## Endoplasmic reticulum vesicle protein 25 (ERV25) in Saccharomyces cerevisiae [P54837]

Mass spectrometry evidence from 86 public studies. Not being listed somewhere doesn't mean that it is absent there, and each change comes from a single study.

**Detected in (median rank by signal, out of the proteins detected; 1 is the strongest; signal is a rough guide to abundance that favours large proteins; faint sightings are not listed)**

cultured cells; #850 of 3200 (71 studies, middle half 620 to 1200)
meiotic cells; #970 of 2600 (1 study)
colonies; #1100 of 2500 (1 study)

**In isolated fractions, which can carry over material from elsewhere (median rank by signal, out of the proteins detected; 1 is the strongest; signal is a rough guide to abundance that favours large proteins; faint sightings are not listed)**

cultured cells, ER membranes, Rtn1 immunoisolation; #67 of 1600 (1 study)
cultured cells, carbonate-washed membranes; #130 of 2900 (1 study)
cultured cells, 6,000 g pellet; #200 of 4000 (1 study)
cultured cells, vacuolar membrane; #180 of 2600 (1 study)
cultured cells, 12,000 g pellet; #230 of 3600 (1 study)
cultured cells, ER membranes, Elo3 immunoisolation; #190 of 2100 (1 study)
cultured cells, 24,000 g pellet; #260 of 3400 (1 study)
cultured cells, 1,000 g pellet; #290 of 3900 (1 study)
cultured cells, 3,000 g pellet; #330 of 3900 (1 study)
cultured cells, vacuoles; #280 of 2000 (1 study)
cultured cells, 78,000 g pellet; #370 of 2800 (1 study)
cultured cells, crude membranes; #500 of 3500 (1 study)
cultured cells, insoluble fraction; #470 of 3000 (2 studies, 400 to 540)
cultured cells, mitochondria; #480 of 2900 (4 studies, 340 to 730)
cultured cells, nucleus; #520 of 3400 (2 studies, 270 to 770)

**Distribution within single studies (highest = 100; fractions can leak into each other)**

fractions of cultured cells: ER membranes, Rtn1 immunoisolation 100, carbonate-washed membranes 29, crude membranes 11, whole 4
fractions of cultured cells: 100 kDa filter retentate 100, 30 kDa filter retentate 8, 50 kDa filter retentate 5
fractions of cultured cells: 6,000 g pellet 100, 1,000 g pellet 90, 3,000 g pellet 75, 12,000 g pellet 72, down to cytosol 1

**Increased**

Saccharomyces cerevisiae bioethanol strain Ethanol Red grown in anaerobic glucose-limited chemostats; 12 °C vs 30 °C: 2.9× (n=3)

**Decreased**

Saccharomyces cerevisiae chemostat cultures at dilution rate 0.2 per hour; nitrogen limitation (C/N 30) vs carbon limitation: 1.4× (n=2)
Saccharomyces cerevisiae chemostat cultures at dilution rate 0.2 per hour; nitrogen limitation (C/N 50) vs carbon limitation: 1.8× (n=2)
Saccharomyces cerevisiae chemostat cultures at dilution rate 0.2 per hour; nitrogen limitation (C/N 115) vs carbon limitation: 1.9× (n=2)
clarified lysate of Saccharomyces cerevisiae BY4742 cells from log-phase culture; desiccated and rehydrated soluble fraction vs total lysate: 2.5× (n=3)

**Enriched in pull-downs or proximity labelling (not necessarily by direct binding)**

cobalt-affinity pull-downs from UV-irradiated Saccharomyces cerevisiae W303 cells; His-Hsc82 pull-down vs untagged strain pull-down: 2× (n=3)
anti-ALFA pull-downs from Saccharomyces cerevisiae cells; ALFA-tagged Lcb1 pull-down vs untagged control pull-down: 5.2× (n=3)
GFP-Trap pull-downs from baker's yeast cells; Pwp2-GFP pull-down vs GFP alone, both with empty vector: quantified only in Pwp2 ev (n=4)
anti-V5 pull-downs of V5-Pdr3 from W303 yeast cells vs anti-V5 pull-downs from W303 yeast cells (no V5 tag control); V5-Pdr3 pull-down vs untagged control, both under import stress: 6.4× (n=2)
anti-FLAG pull-downs from lysed mitochondria of Saccharomyces cerevisiae; Phb2-FLAG pull-down vs untagged wild-type control, LDS elution: 2.5× (n=3)

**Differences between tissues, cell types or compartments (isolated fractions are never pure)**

Saccharomyces cerevisiae cells expressing Elo3 bait grown in SCD complete medium; Elo3-isolated ER membranes vs whole cell lysate: 18× higher (n=3)
Saccharomyces cerevisiae cells expressing Rtn1 bait grown in SCD complete medium; Rtn1-isolated ER membranes vs whole cell lysate: 15× higher (n=3)